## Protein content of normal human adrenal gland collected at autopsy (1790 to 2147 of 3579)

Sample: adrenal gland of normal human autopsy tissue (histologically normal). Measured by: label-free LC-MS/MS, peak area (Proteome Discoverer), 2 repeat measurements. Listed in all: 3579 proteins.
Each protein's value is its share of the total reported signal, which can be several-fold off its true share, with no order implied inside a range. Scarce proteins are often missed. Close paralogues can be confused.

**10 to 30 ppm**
gene,protein id,description
AAMDC,Q9H7C9,Mth938 domain-containing protein
ABAT,P80404,"4-aminobutyrate aminotransferase, mitochondrial"
ABCB4,P21439,Phosphatidylcholine translocator ABCB4
ABCD1,P33897,ATP-binding cassette sub-family D member 1
ABHD5,Q8WTS1,1-acylglycerol-3-phosphate O-acyltransferase ABHD5
ACAD9,Q9H845,"Complex I assembly factor ACAD9, mitochondrial"
ACAT2,Q9BWD1,"Acetyl-CoA acetyltransferase, cytosolic"
ACIN1,Q9UKV3,Apoptotic chromatin condensation inducer in the nucleus
ACOX1,Q15067,Peroxisomal acyl-coenzyme A oxidase 1
ACP2,P11117,Lysosomal acid phosphatase
ACSS2,Q9NR19,"Acetyl-coenzyme A synthetase, cytoplasmic"
ACY1,Q03154,Aminoacylase-1
ACYP1,P07311,Acylphosphatase-1
ADAR,P55265,Double-stranded RNA-specific adenosine deaminase
ADK,P55263,Adenosine kinase
ADPGK,Q9BRR6,ADP-dependent glucokinase
AEBP1,Q8IUX7,Adipocyte enhancer-binding protein 1
AFM,P43652,Afamin
AGL,P35573,Glycogen debranching enzyme
AGPS,O00116,"Alkyldihydroxyacetonephosphate synthase, peroxisomal"
AGRN,O00468,Agrin
AHSP,Q9NZD4,Alpha-hemoglobin-stabilizing protein
AKR1D1,P51857,Aldo-keto reductase family 1 member D1
AKT1,P31749,RAC-alpha serine/threonine-protein kinase
AKT2,P31751,RAC-beta serine/threonine-protein kinase
AKT3,Q9Y243,RAC-gamma serine/threonine-protein kinase
ALDH1L2,Q3SY69,Mitochondrial 10-formyltetrahydrofolate dehydrogenase
ALG2,Q9H553,"Alpha-1,3/1,6-mannosyltransferase ALG2"
ALPL,P05186,"Alkaline phosphatase, tissue-nonspecific isozyme"
AMBP,P02760,Protein AMBP
ANK2,Q01484,Ankyrin-2
AP1M1,Q9BXS5,AP-1 complex subunit mu-1
AP3D1,O14617,AP-3 complex subunit delta-1
AP3S1,Q92572,AP-3 complex subunit sigma-1
APPL1,Q9UKG1,DCC-interacting protein 13-alpha
ARFGAP3,Q9NP61,ADP-ribosylation factor GTPase-activating protein 3
ARL1,P40616,ADP-ribosylation factor-like protein 1
ARMT1,Q9H993,Damage-control phosphatase ARMT1
ATAD3A,Q9NVI7,ATPase family AAA domain-containing protein 3A
ATG3,Q9NT62,Ubiquitin-like-conjugating enzyme ATG3
ATP6V1D,Q9Y5K8,V-type proton ATPase subunit D
ATP6V1E1,P36543,V-type proton ATPase subunit E 1
B2M,P61769,Beta-2-microglobulin
BAG2,O95816,BAG family molecular chaperone regulator 2
BCAM,P50895,Basal cell adhesion molecule
BCKDK,O14874,Branched-chain alpha-ketoacid dehydrogenase kinase
BDH1,Q02338,"D-beta-hydroxybutyrate dehydrogenase, mitochondrial"
BLM,P54132,RecQ-like DNA helicase BLM
BPHL,Q86WA6,Serine hydrolase BPHL
BROX,Q5VW32,BRO1 domain-containing protein BROX
BUB3,O43684,Mitotic checkpoint protein BUB3
C11orf54,Q9H0W9,Ester hydrolase C11orf54
C2,P06681,Complement C2
C6,P13671,Complement component C6
C8A,P07357,Complement component C8 alpha chain
CACNA2D1,P54289,Voltage-dependent calcium channel subunit alpha-2/delta-1
CACYBP,Q9HB71,Calcyclin-binding protein
CAPG,P40121,Macrophage-capping protein
CARHSP1,Q9Y2V2,Calcium-regulated heat-stable protein 1
CARS1,P49589,"Cysteine--tRNA ligase, cytoplasmic"
CCAR2,Q8N163,Cell cycle and apoptosis regulator protein 2
CCDC22,O60826,Coiled-coil domain-containing protein 22
CCT6B,Q92526,T-complex protein 1 subunit zeta-2
CD151,P48509,CD151 antigen
CDC42BPB,Q9Y5S2,Serine/threonine-protein kinase MRCK beta
CDC42EP4,Q9H3Q1,Cdc42 effector protein 4
CDS2,O95674,Phosphatidate cytidylyltransferase 2
CENPV,Q7Z7K6,Centromere protein V
CES2,O00748,Cocaine esterase
CHCHD6,Q9BRQ6,MICOS complex subunit MIC25
CLIC4,Q9Y696,Chloride intracellular channel protein 4
CLINT1,Q14677,Clathrin interactor 1
CLPTM1,O96005,Putative lipid scramblase CLPTM1
CNPY4,Q8N129,Protein canopy homolog 4
COG2,Q14746,Conserved oligomeric Golgi complex subunit 2
COMMD2,Q86X83,COMM domain-containing protein 2
COPS4,Q9BT78,COP9 signalosome complex subunit 4
COPS7A,Q9UBW8,COP9 signalosome complex subunit 7a
CORO1B,Q9BR76,Coronin-1B
CPM,P14384,Carboxypeptidase M
CPQ,Q9Y646,Carboxypeptidase Q
CRYL1,Q9Y2S2,Lambda-crystallin homolog
CTBS,Q01459,Di-N-acetylchitobiase
CTNNAL1,Q9UBT7,Alpha-catulin
CTTN,Q14247,Src substrate cortactin
CYB5R1,Q9UHQ9,NADH-cytochrome b5 reductase 1
CYFIP1,Q7L576,Cytoplasmic FMR1-interacting protein 1
CYP20A1,Q6UW02,Cytochrome P450 20A1
CYP51A1,Q16850,Lanosterol 14-alpha demethylase
CYRIB,Q9NUQ9,CYFIP-related Rac1 interactor B
DARS2,Q6PI48,"Aspartate--tRNA ligase, mitochondrial"
DCTD,P32321,Deoxycytidylate deaminase
DCTN3,O75935,Dynactin subunit 3
DCTN4,Q9UJW0,Dynactin subunit 4
DDRGK1,Q96HY6,DDRGK domain-containing protein 1
DDX21,Q9NR30,Nucleolar RNA helicase 2
DEK,P35659,Protein DEK
DERA,Q9Y315,Deoxyribose-phosphate aldolase
DGLUCY,Q7Z3D6,"D-glutamate cyclase, mitochondrial"
DHRS4,Q9BTZ2,Dehydrogenase/reductase SDR family member 4
DNAJC13,O75165,DnaJ homolog subfamily C member 13
DNPEP,Q9ULA0,Aspartyl aminopeptidase
DPYS,Q14117,Dihydropyrimidinase
DUT,P33316,"Deoxyuridine 5'-triphosphate nucleotidohydrolase, mitochondrial"
EEA1,Q15075,Early endosome antigen 1
EFEMP1,Q12805,EGF-containing fibulin-like extracellular matrix protein 1
EFHD2,Q96C19,EF-hand domain-containing protein D2
EIF2AK2,P19525,"Interferon-induced, double-stranded RNA-activated protein kinase"
EIF2B3,Q9NR50,Translation initiation factor eIF2B subunit gamma
EIF2B4,Q9UI10,Translation initiation factor eIF2B subunit delta
EIF2S2,P20042,Eukaryotic translation initiation factor 2 subunit 2
EIF3E,P60228,Eukaryotic translation initiation factor 3 subunit E
EIF4G1,Q04637,Eukaryotic translation initiation factor 4 gamma 1
EIF4G3,O43432,Eukaryotic translation initiation factor 4 gamma 3
EIPR1,Q53HC9,EARP and GARP complex-interacting protein 1
ELMOD2,Q8IZ81,ELMO domain-containing protein 2
ENPP1,P22413,Ectonucleotide pyrophosphatase/phosphodiesterase family member 1
EPB41L4B,Q9H329,Band 4.1-like protein 4B
EPDR1,Q9UM22,Mammalian ependymin-related protein 1
ERO1A,Q96HE7,ERO1-like protein alpha
ESYT2,A0FGR8,Extended synaptotagmin-2
ETHE1,O95571,"Persulfide dioxygenase ETHE1, mitochondrial"
FABP1,P07148,"Fatty acid-binding protein, liver"
FADS2,O95864,Acyl-CoA 6-desaturase
FAF2,Q96CS3,FAS-associated factor 2
FAHD2A,Q96GK7,"Oxaloacetate tautomerase FAHD2A, mitochondrial"
FAM120A,Q9NZB2,Constitutive coactivator of PPAR-gamma-like protein 1
FARSB,Q9NSD9,Phenylalanine--tRNA ligase beta subunit
FAS,P25445,Tumor necrosis factor receptor superfamily member 6
FAU,P62861,Ubiquitin-like FUBI-ribosomal protein eS30 fusion protein
FBLIM1,Q8WUP2,Filamin-binding LIM protein 1
FECH,P22830,"Ferrochelatase, mitochondrial"
FERMT3,Q86UX7,Fermitin family homolog 3
FKBP5,Q13451,Peptidyl-prolyl cis-trans isomerase FKBP5
FLII,Q13045,Protein flightless-1 homolog
FN3K,Q9H479,Fructosamine-3-kinase
FN3KRP,Q9HA64,Ketosamine-3-kinase
FUCA2,Q9BTY2,Plasma alpha-L-fucosidase
FXR1,P51114,RNA-binding protein FXR1
G3BP1,Q13283,Ras GTPase-activating protein-binding protein 1
GALC,P54803,Galactocerebrosidase
GALK2,Q01415,N-acetylgalactosamine kinase
GAPDHS,O14556,"Glyceraldehyde-3-phosphate dehydrogenase, testis-specific"
GATD1,Q8NB37,Glutamine amidotransferase-like class 1 domain-containing protein 1
GCLC,P48506,Glutamate--cysteine ligase catalytic subunit
GFM1,Q96RP9,"Elongation factor G, mitochondrial"
GGCT,O75223,Gamma-glutamylcyclotransferase
GIGYF2,Q6Y7W6,GRB10-interacting GYF protein 2
GIT2,Q14161,ARF GTPase-activating protein GIT2
GJA1,P17302,Gap junction alpha-1 protein
GLRX5,Q86SX6,"Glutaredoxin-related protein 5, mitochondrial"
GMPPB,Q9Y5P6,Mannose-1-phosphate guanylyltransferase catalytic subunit beta
GMPR,P36959,GMP reductase 1
GMPR2,Q9P2T1,GMP reductase 2
GOLM1,Q8NBJ4,Golgi membrane protein 1
GOLM2,Q6P4E1,Protein GOLM2
GPHN,Q9NQX3,Gephyrin
GSPT1,P15170,Eukaryotic peptide chain release factor GTP-binding subunit ERF3A
GSTZ1,O43708,Maleylacetoacetate isomerase
HARS2,P49590,"Histidine--tRNA ligase, mitochondrial"
HDDC3,Q8N4P3,"Guanosine-3',5'-bis(diphosphate) 3'-pyrophosphohydrolase MESH1"
HDHD2,Q9H0R4,Haloacid dehalogenase-like hydrolase domain-containing protein 2
HGS,O14964,Hepatocyte growth factor-regulated tyrosine kinase substrate
HINT3,Q9NQE9,Adenosine 5'-monophosphoramidase HINT3
HLA-DQA2,P01906,"HLA class II histocompatibility antigen, DQ alpha 2 chain"
HLA-DRB1,P01911,"HLA class II histocompatibility antigen, DRB1 beta chain"
HMGB2,P26583,High mobility group protein B2
HRAS,P01112,GTPase HRas
HS1BP3,Q53T59,HCLS1-binding protein 3
HSD17B7,P56937,3-keto-steroid reductase/17-beta-hydroxysteroid dehydrogenase 7
HUWE1,Q7Z6Z7,E3 ubiquitin-protein ligase HUWE1
IDE,P14735,Insulin-degrading enzyme
IGKV3D-11,A0A0A0MRZ8,Immunoglobulin kappa variable 3D-11
IGLV3-21,P80748,Immunoglobulin lambda variable 3-21
IPO5,O00410,Importin-5
ISCA2,Q86U28,"Iron-sulfur cluster assembly 2 homolog, mitochondrial"
ITGB5,P18084,Integrin beta-5
ITPR3,Q14573,"Inositol 1,4,5-trisphosphate-gated calcium channel ITPR3"
JAGN1,Q8N5M9,Protein jagunal homolog 1
JUP,P14923,Junction plakoglobin
KANK2,Q63ZY3,KN motif and ankyrin repeat domain-containing protein 2
KPNA1,P52294,Importin subunit alpha-5
KRT18,P05783,"Keratin, type I cytoskeletal 18"
KYAT3,Q6YP21,Kynurenine--oxoglutarate transaminase 3
LACTB2,Q53H82,Endoribonuclease LACTB2
LAMA4,Q16363,Laminin subunit alpha-4
LANCL2,Q9NS86,LanC-like protein 2
LDLR,P01130,Low-density lipoprotein receptor
LETMD1,Q6P1Q0,LETM1 domain-containing protein 1
LIN7A,O14910,Protein lin-7 homolog A
LIN7C,Q9NUP9,Protein lin-7 homolog C
LPCAT3,Q6P1A2,Lysophospholipid acyltransferase 5
LRPAP1,P30533,Alpha-2-macroglobulin receptor-associated protein
LRRC57,Q8N9N7,Leucine-rich repeat-containing protein 57
LSM8,O95777,U6 snRNA-associated Sm-like protein LSm8
MACROD1,Q9BQ69,ADP-ribose glycohydrolase MACROD1
MAN2A1,Q16706,Alpha-mannosidase 2
MAP3K3,Q99759,Mitogen-activated protein kinase kinase kinase 3
MAPK14,Q16539,Mitogen-activated protein kinase 14
MAPRE1,Q15691,Microtubule-associated protein RP/EB family member 1
MAPRE3,Q9UPY8,Microtubule-associated protein RP/EB family member 3
MARCKS,P29966,Myristoylated alanine-rich C-kinase substrate
MARS2,Q96GW9,"Methionine--tRNA ligase, mitochondrial"
MAT2B,Q9NZL9,Methionine adenosyltransferase 2 subunit beta
MCEE,Q96PE7,"Methylmalonyl-CoA epimerase, mitochondrial"
MIX23,Q4VC31,Protein MIX23
MPI,P34949,Mannose-6-phosphate isomerase
MPP1,Q00013,55 kDa erythrocyte membrane protein
MPRIP,Q6WCQ1,Myosin phosphatase Rho-interacting protein
MPZ,P25189,Myelin protein P0
MRPL1,Q9BYD6,Large ribosomal subunit protein uL1m
MRPL15,Q9P015,Large ribosomal subunit protein uL15m
MRPL37,Q9BZE1,Large ribosomal subunit protein mL37
MRPS2,Q9Y399,Small ribosomal subunit protein uS2m
MSI2,Q96DH6,RNA-binding protein Musashi homolog 2
MSMO1,Q15800,Methylsterol monooxygenase 1
MTCH1,Q9NZJ7,Mitochondrial carrier homolog 1
MTDH,Q86UE4,Protein LYRIC
MVK,Q03426,Mevalonate kinase
MYADM,Q96S97,Myeloid-associated differentiation marker
MYCBP,Q99417,c-Myc-binding protein
MYO1D,O94832,Unconventional myosin-Id
MYO6,Q9UM54,Unconventional myosin-VI
NAGLU,P54802,Alpha-N-acetylglucosaminidase
NAPRT,Q6XQN6,Nicotinate phosphoribosyltransferase
NDUFA11,Q86Y39,NADH dehydrogenase [ubiquinone] 1 alpha subcomplex subunit 11
NDUFA2,O43678,NADH dehydrogenase [ubiquinone] 1 alpha subcomplex subunit 2
NDUFAB1,O14561,"Acyl carrier protein, mitochondrial"
NDUFB5,O43674,"NADH dehydrogenase [ubiquinone] 1 beta subcomplex subunit 5, mitochondrial"
NDUFB7,P17568,NADH dehydrogenase [ubiquinone] 1 beta subcomplex subunit 7
NECAP2,Q9NVZ3,Adaptin ear-binding coat-associated protein 2
NEK9,Q8TD19,Serine/threonine-protein kinase Nek9
NOP56,O00567,Nucleolar protein 56
NPEPL1,Q8NDH3,Probable aminopeptidase NPEPL1
NUDCD2,Q8WVJ2,NudC domain-containing protein 2
NUP155,O75694,Nuclear pore complex protein Nup155
OCIAD1,Q9NX40,OCIA domain-containing protein 1
ODR4,Q5SWX8,Protein odr-4 homolog
OXA1L,Q15070,Mitochondrial inner membrane protein OXA1L
OXR1,Q8N573,Oxidation resistance protein 1
PAFAH1B3,Q15102,Platelet-activating factor acetylhydrolase IB subunit alpha1
PCSK1N,Q9UHG2,ProSAAS
PDIA5,Q14554,Protein disulfide-isomerase A5
PDLIM1,O00151,PDZ and LIM domain protein 1
PDP1,Q9P0J1,"[Pyruvate dehydrogenase [acetyl-transferring]]-phosphatase 1, mitochondrial"
PFDN5,Q99471,Prefoldin subunit 5
PGLYRP2,Q96PD5,N-acetylmuramoyl-L-alanine amidase
PHKA1,P46020,"Phosphorylase b kinase regulatory subunit alpha, skeletal muscle isoform"
PNPLA2,Q96AD5,Patatin-like phospholipase domain-containing protein 2
POFUT1,Q9H488,GDP-fucose protein O-fucosyltransferase 1
POLR2C,P19387,DNA-directed RNA polymerase II subunit RPB3
PON1,P27169,Serum paraoxonase/arylesterase 1
PPP1R7,Q15435,Protein phosphatase 1 regulatory subunit 7
PPP2R2C,Q9Y2T4,Serine/threonine-protein phosphatase 2A 55 kDa regulatory subunit B gamma isoform
PPP4C,P60510,Serine/threonine-protein phosphatase 4 catalytic subunit
PPP5C,P53041,Serine/threonine-protein phosphatase 5
PRKAA1,Q13131,5'-AMP-activated protein kinase catalytic subunit alpha-1
PRKCD,Q05655,Protein kinase C delta type
PRMT5,O14744,Protein arginine N-methyltransferase 5
PRPF8,Q6P2Q9,Pre-mRNA-processing-splicing factor 8
PRPSAP2,O60256,Phosphoribosyl pyrophosphate synthase-associated protein 2
PSMB1,P20618,Proteasome subunit beta type-1
PSMB7,Q99436,Proteasome subunit beta type-7
PSMB9,P28065,Proteasome subunit beta type-9
PTK2,Q05397,Focal adhesion kinase 1
PTPN23,Q9H3S7,Tyrosine-protein phosphatase non-receptor type 23
PTPRC,P08575,Receptor-type tyrosine-protein phosphatase C
PTRHD1,Q6GMV3,Putative peptidyl-tRNA hydrolase PTRHD1
PUF60,Q9UHX1,Poly(U)-binding-splicing factor PUF60
PURB,Q96QR8,Transcriptional regulator protein Pur-beta
QKI,Q96PU8,KH domain-containing RNA-binding protein QKI
QPRT,Q15274,Nicotinate-nucleotide pyrophosphorylase [carboxylating]
RAB24,Q969Q5,Ras-related protein Rab-24
RAB29,O14966,Ras-related protein Rab-7L1
RAP2A,P10114,Ras-related protein Rap-2a
RASGRF1,Q13972,Ras-specific guanine nucleotide-releasing factor 1
RBM14,Q96PK6,RNA-binding protein 14
RBM39,Q14498,RNA-binding protein 39
RBM47,A0AV96,RNA-binding protein 47
RBX1,P62877,E3 ubiquitin-protein ligase RBX1
RECQL,P46063,ATP-dependent DNA helicase Q1
REXO2,Q9Y3B8,"Oligoribonuclease, mitochondrial"
RHOT1,Q8IXI2,Mitochondrial Rho GTPase 1
RPE,Q96AT9,Ribulose-phosphate 3-epimerase
RPL36AL,Q969Q0,Ribosomal protein eL42-like
RPS15,P62841,Small ribosomal subunit protein uS19
RPS24,P62847,Small ribosomal subunit protein eS24
RPS6KA1,Q15418,Ribosomal protein S6 kinase alpha-1
RPS6KA2,Q15349,Ribosomal protein S6 kinase alpha-2
RPS6KA3,P51812,Ribosomal protein S6 kinase alpha-3
RRAGA,Q7L523,Ras-related GTP-binding protein A
RSL1D1,O76021,Ribosomal L1 domain-containing protein 1
S100A13,Q99584,Protein S100-A13
SAA1,P0DJI8,Serum amyloid A-1 protein
SCD5,Q86SK9,Stearoyl-CoA desaturase 5
SDSL,Q96GA7,Serine dehydratase-like
SEC24B,O95487,Protein transport protein Sec24B
SEC63,Q9UGP8,Translocation protein SEC63 homolog
SF3A1,Q15459,Splicing factor 3A subunit 1
SF3A3,Q12874,Splicing factor 3A subunit 3
SF3B1,O75533,Splicing factor 3B subunit 1
SF3B2,Q13435,Splicing factor 3B subunit 2
SH3GLB1,Q9Y371,Endophilin-B1
SIRT3,Q9NTG7,"NAD-dependent protein deacetylase sirtuin-3, mitochondrial"
SLC25A23,Q9BV35,Mitochondrial adenyl nucleotide antiporter SLC25A23
SLC25A25,Q6KCM7,Mitochondrial adenyl nucleotide antiporter SLC25A25
SLC25A40,Q8TBP6,Mitochondrial glutathione transporter SLC25A40
SLC29A1,Q99808,Equilibrative nucleoside transporter 1
SLC2A2,P11168,"Solute carrier family 2, facilitated glucose transporter member 2"
SLC39A7,Q92504,Zinc transporter SLC39A7
SMAD3,P84022,Mothers against decapentaplegic homolog 3
SMIM20,Q8N5G0,Small integral membrane protein 20
SNRNP200,O75643,U5 small nuclear ribonucleoprotein 200 kDa helicase
SNRPD2,P62316,Small nuclear ribonucleoprotein Sm D2
SNX9,Q9Y5X1,Sorting nexin-9
SRP68,Q9UHB9,Signal recognition particle subunit SRP68
SSRP1,Q08945,FACT complex subunit SSRP1
STAT5A,P42229,Signal transducer and activator of transcription 5A
STAT5B,P51692,Signal transducer and activator of transcription 5B
STIM1,Q13586,Stromal interaction molecule 1
STRN3,Q13033,Striatin-3
STX4,Q12846,Syntaxin-4
SUGT1,Q9Y2Z0,Protein SGT1 homolog
SUOX,P51687,"Sulfite oxidase, mitochondrial"
SYNM,O15061,Synemin
SYNPO,Q8N3V7,Synaptopodin
TAP1,Q03518,Antigen peptide transporter 1
TAPBP,O15533,Tapasin
TBC1D1,Q86TI0,TBC1 domain family member 1
TBL2,Q9Y4P3,Transducin beta-like protein 2
TEX264,Q9Y6I9,Testis-expressed protein 264
TIMM50,Q3ZCQ8,Mitochondrial import inner membrane translocase subunit TIM50
TIMM9,Q9Y5J7,Mitochondrial import inner membrane translocase subunit Tim9
TIMP3,P35625,Metalloproteinase inhibitor 3
TM9SF2,Q99805,Transmembrane 9 superfamily member 2
TMOD1,P28289,Tropomodulin-1
TMOD3,Q9NYL9,Tropomodulin-3
TMX3,Q96JJ7,Protein disulfide-isomerase TMX3
TRAPPC3,O43617,Trafficking protein particle complex subunit 3
TRIM21,P19474,E3 ubiquitin-protein ligase TRIM21
UBAP2L,Q14157,Ubiquitin-associated protein 2-like
UBQLN1,Q9UMX0,Ubiquilin-1
UCHL3,P15374,Ubiquitin carboxyl-terminal hydrolase isozyme L3
UFSP2,Q9NUQ7,Ufm1-specific protease 2
UNC45A,Q9H3U1,Protein unc-45 homolog A
UNC93B1,Q9H1C4,Protein unc-93 homolog B1
UNG,P13051,Uracil-DNA glycosylase
USP9X,Q93008,Ubiquitin carboxyl-terminal hydrolase 9X
VASP,P50552,Vasodilator-stimulated phosphoprotein
VKORC1L1,Q8N0U8,Vitamin K epoxide reductase complex subunit 1-like protein 1
VPS13C,Q709C8,Intermembrane lipid transfer protein VPS13C
VPS4A,Q9UN37,Vacuolar protein sorting-associated protein 4A
VPS4B,O75351,Vacuolar protein sorting-associated protein 4B
VWA8,A3KMH1,von Willebrand factor A domain-containing protein 8
WASHC5,Q12768,WASH complex subunit 5
XPO1,O14980,Exportin-1
YBX2,Q9Y2T7,Y-box-binding protein 2
YBX3,P16989,Y-box-binding protein 3